## Escherichia coli rpoD (RNA polymerase sigma factor RpoD)

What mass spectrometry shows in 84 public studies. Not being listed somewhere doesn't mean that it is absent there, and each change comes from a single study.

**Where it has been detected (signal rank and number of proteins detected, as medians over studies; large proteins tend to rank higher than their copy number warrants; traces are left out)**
* cultured cells (Escherichia coli with Escherichia virus T7): #180 of 2700 (1 study)
* cultured cells (Escherichia coli with Piromyces finnis): #250 of 1600 (1 study)
* cultured cells: #280 of 1600 (70 studies, middle half 220 to 380)
* cultured cells (Escherichia coli with Escherichia phage hildybeyeler): #360 of 2400 (1 study)
* biofilm: #390 of 2100 (2 studies, 260 to 510)
* cultured cells (Escherichia coli with Eggerthella lenta): #320 of 1300 (1 study)
* adhered cells: #560 of 1000 (1 study)
* SNU-C5 cells (Homo sapiens with Escherichia coli): #4800 of 9100 (1 study)

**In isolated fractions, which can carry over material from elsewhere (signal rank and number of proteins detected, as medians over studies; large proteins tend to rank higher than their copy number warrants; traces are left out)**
* cultured cells, OOPS interphase: #61 of 1100 (1 study)
* cultured cells, membrane vesicles, gradient fraction 8: #100 of 2000 (1 study)
* cultured cells, membrane vesicles: #93 of 1500 (1 study)
* cultured cells, membrane vesicles, gradient fraction 10: #90 of 1100 (1 study)
* cultured cells, membrane vesicles, gradient fraction 7: #120 of 2000 (1 study)
* cultured cells, membrane vesicles, gradient fraction 2: #81 of 760 (1 study)
* cultured cells, membrane vesicles, gradient fraction 11: #130 of 1900 (1 study)
* cultured cells, membrane vesicles, gradient fraction 6: #150 of 2000 (1 study)
* cultured cells, membranes: #150 of 2000 (1 study)
* cultured cells, membrane vesicles, gradient fraction 5: #190 of 2000 (1 study)
* cultured cells, soluble high molecular weight fraction: #180 of 1800 (1 study)
* cultured cells, membrane vesicles, gradient fraction 3: #170 of 1600 (1 study)
* cultured cells, membrane vesicles, gradient fraction 4: #200 of 2000 (1 study)
* cultured cells, 20S particles: #160 of 1100 (1 study)
* cultured cells, 30S ribosomal particles: #170 of 1000 (1 study)
* cultured cells, inclusion bodies: #200 of 1100 (1 study)
* cultured cells, 40S particles: #210 of 1000 (1 study)
* cultured cells, 50S ribosomal particles: #240 of 860 (1 study)
* cultured cells, soluble fraction: #400 of 2100 (1 study)
* cultured cells, insoluble fraction: #390 of 1500 (2 studies, 220 to 550)
* cultured cells, protein aggregates: #520 of 2400 (1 study)

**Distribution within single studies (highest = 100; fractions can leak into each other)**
* fractions of cultured cells: Tris/SDS-soluble fraction 100, Tris-soluble fraction 56, Tris/Triton X-100-soluble fraction 22

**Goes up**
* Escherichia coli K-12 cells adhered for 3 h to hyaluronic acid hydrogels; soft HA gel (44 Pa) vs stiffer HA gel (2 kPa): 3.6× (n=3)
* Escherichia coli MG1655 cells grown in LB; dnaKJ deletion vs wild type: 1.7× (n=2)
* Escherichia coli MG1655 cells grown in LB; dnaKJ and lon deletion vs wild type: 4.5× (n=2)
* Escherichia coli K-12 cells; editing-deficient IleRS vs wild-type IleRS, both with clpB deletion and valine added: 1.6× (n=4)
* Escherichia coli K-12 cells; editing-deficient IleRS vs wild-type IleRS, both with clpB deletion and norvaline added: 1.5× (n=4)
* Escherichia coli K-12 cells; valine added vs no addition, editing-deficient IleRS with clpB deletion: 1.5× (n=4)
* Escherichia coli K-12 cells growing in LB; 90 min outgrowth vs stationary phase (0 min): 1.7× (n=2)
* Escherichia coli MG1655 cultures grown to mid-log phase; rpoB H526Y mutant vs wild type: 2.1× (n=3)
* Escherichia coli K-12 DH5α cells grown in M9LB medium; exponential phase vs lag phase: 1.4× (n=3)
* OOPS interphase (protein-RNA adducts) from UV-cross-linked Escherichia coli K-12 DH5α cells grown in M9LB medium; exponential phase vs lag phase: 1.7× (n=3)
* OOPS interphase (protein-RNA adducts) from UV-cross-linked Escherichia coli K-12 DH5α cells grown in M9LB medium; early stationary phase vs exponential phase: 1.6× (n=3)
* Escherichia coli clinical isolate FI14 cultures in LB medium; recA deletion vs wild type, both treated with ciprofloxacin: 1.7× (n=6)
* Escherichia coli cells grown in M9 minimal medium; glucose plus casamino acids vs glucose only, strain LY177: 1.7× (n=3)
* Escherichia coli BLR(DE3) cells grown in Luria Bertani broth; stationary phase (22 h) vs exponential phase (3 h): 1.9× (n=5)
* engineered fermentation-deficient Escherichia coli CM15 strain expressing the rBOX fatty-alcohol pathway, grown on glucose in M9 medium; evolved clones after 18 rounds of adaptive evolution vs starting unevolved strain: 4.6× (n=3)
* human SNU-C5 colorectal cancer cells; EPEC-0 infection (2 h) vs uninfected: 6.1× (n=2)
* human SNU-C5 colorectal cancer cells; EPEC-1 TirAA infection (2 h) vs uninfected: 34× (n=2)

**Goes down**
* Escherichia coli K-12 MG1655 cells grown in Gutnick minimal medium and nitrogen-starved for 24 h; hfq deletion vs wild type: 1.5× (n=3)

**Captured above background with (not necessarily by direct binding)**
* anti-FLAG pull-downs from Escherichia coli K12 lysate with TEV elution; RpoB-SPA pull-down vs untagged K12 mock pull-down: 880× (n=3, technical repeats)
* anti-FLAG pull-downs from formaldehyde-crosslinked Escherichia coli MG1655 cultures; RpoC-3xFLAG pull-down vs no-FLAG control pull-down: 120× (n=3)
* anti-FLAG pull-downs from formaldehyde-crosslinked Escherichia coli MG1655 cultures; CedA-3xFLAG pull-down vs no-FLAG control pull-down: 15× (n=3)
* photoaffinity probe streptavidin pull-downs from Escherichia coli K-12 lysate; phosphohistidine analog probe pull-down vs methyl control probe pull-down: 2.4× (n=3)

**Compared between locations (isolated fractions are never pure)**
* Escherichia coli K-12 MG1655 cells grown in LB to early stationary phase; Tris/SDS-soluble fraction vs Tris-soluble fraction: 1.8× higher (n=3)